## Proteins in human leg skin one day after experimental wounding (1 to 264 of 3436)

Healthy older adults received small full-thickness wounds on the leg. The wound area was biopsied one day later, and proteins were extracted with a urea-based protocol and quantified with isobaric tandem mass tags. A biopsy at this stage contains epidermis, dermis, blood vessels, skin appendages and the blood and immune cells that enter a fresh wound.

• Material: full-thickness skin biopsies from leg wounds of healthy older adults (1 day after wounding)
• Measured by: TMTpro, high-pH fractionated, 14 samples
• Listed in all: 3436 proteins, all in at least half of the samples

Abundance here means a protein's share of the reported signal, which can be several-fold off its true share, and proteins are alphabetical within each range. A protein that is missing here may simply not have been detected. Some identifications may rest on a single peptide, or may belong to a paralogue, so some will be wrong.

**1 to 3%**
• AHNAK
• PLEC
• TF
• VIM

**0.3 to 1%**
• ACTB
• ACTN4
• AHNAK2
• ANXA2
• APOA1
• APOB
• C3
• CALD1
• COL1A1
• COL1A2
• COL6A3
• DCN
• DES
• DSP
• FLNA
• FN1
• GAPDH
• GSN
• HP
• HPX
• HSPA1B
• IGHG1
• KRT1
• KRT2
• LMNA
• LUM
• MSN
• MYH11
• MYH9
• PGK1
• POSTN
• PPL
• SERPINA1
• SFN
• SOD1
• SPTAN1
• SPTBN1
• TLN1
• TNXB
• TPI1
• VCL

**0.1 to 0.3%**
• A2M
• ACTA2
• ACTN1
• ADH1B
• AHSG
• ALDH1A1
• ALDOA
• ANXA1
• ANXA4
• ANXA5
• ANXA6
• APCS
• APOA4
• APOH
• ATP5F1A
• ATP5F1B
• C4B
• CALM3
• CALML3
• CALML5
• CALR
• CAP1
• CASP14
• CAST
• CAT
• CAVIN1
• CFB
• CFH
• CFL1
• CLTC
• COL12A1
• COL14A1
• COL3A1
• COL6A1
• CP
• CSRP1
• CTTN
• DBI
• DPT
• DPYSL2
• DSG1
• DYNC1H1
• EEA1
• EEF1A1
• EEF2
• EHD2
• ENO1
• EVPL
• EZR
• F13A1
• FABP5
• FBLN1
• FBN1
• FGA
• FGB
• FGG
• FHL1
• FLNB
• GC
• GPI
• H2BC18
• HBA1
• HBB
• HBD
• HMGN2
• HNRNPA2B1
• HNRNPK
• HNRNPM
• HNRNPU
• HSP90AA1
• HSP90AB1
• HSP90B1
• HSPA5
• HSPA8
• HSPB1
• HSPD1
• HSPG2
• IDH1
• IGHA1
• IGHG2
• IGHM
• IGKC
• IGLC3
• IGLL5
• IQGAP1
• ITIH2
• JUP
• KNG1
• LAP3
• LCP1
• LDHA
• LGALS1
• LGALS3
• LGALS7
• LMNB1
• LMNB2
• LRP1
• MAP4
• MDH1
• MDH2
• MYL6
• NCL
• NME2
• NPM1
• OGN
• ORM1
• P4HB
• PARK7
• PDIA3
• PEBP1
• PFN1
• PGAM1
• PKM
• PKP1
• PLG
• PLIN4
• PLS3
• PPIA
• PRDX1
• PRELP
• PTMA
• PYGB
• RNH1
• RRBP1
• S100A6
• SBSN
• SELENBP1
• SEPTIN7
• SERPINB5
• SERPINC1
• SOD3
• SPINK5
• SPTA1
• SPTB
• STIP1
• SYNM
• TAGLN
• TALDO1
• TGFBI
• TKT
• TNC
• TNKS1BP1
• TPM1
• TPM4
• TPSAB1
• TRIM29
• TTR
• TUBA1A
• TUBB2A
• UBA1
• VCAN
• VCP
• WDR1
• YWHAE
• YWHAZ

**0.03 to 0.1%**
• ADH5
• ADIRF
• AFM
• AKAP12
• APOE
• BGN
• CAPN1
• CBR1
• CCT5
• CD163
• CKB
• CLU
• CNN1
• CPA3
• CTSD
• DCD
• DDB1
• DSC3
• EPB41L2
• EPPK1
• F2
• FABP4
• FASN
• FBLN2
• FLNC
• GDI2
• GOT2
• GSTP1
• H4C1
• HDGF
• HNRNPC
• HNRNPD
• HRG
• HSPA2
• HSPA9
• ITIH1
• ITIH4
• IVL
• KRT19
• KRT9
• KTN1
• LPP
• MAP1B
• MFAP4
• MYO1C
• NES
• NUMA1
• PDCD6IP
• PLIN1
• PPIB
• PRDX6
• PRKCSH
• PSMA1
• RAD23B
• RBP4
• RPS27A
• SSB
• TAGLN2
• TGM3
• TMSB4X
• TNS1
• TXN
• VTN
• XRCC6

Large cytoskeletal and junctional scaffold proteins such as AHNAK, plectin, desmoplakin and periplakin rank near the top, together with vimentin and dermal matrix components (type I and VI collagens, decorin, lumican, tenascin-X). Plasma proteins (transferrin, haptoglobin, complement C3, hemopexin, apolipoproteins) and hemoglobin reflect blood within the tissue. Smooth-muscle myosin, desmin and transgelin most likely come from vessel walls and arrector pili muscles.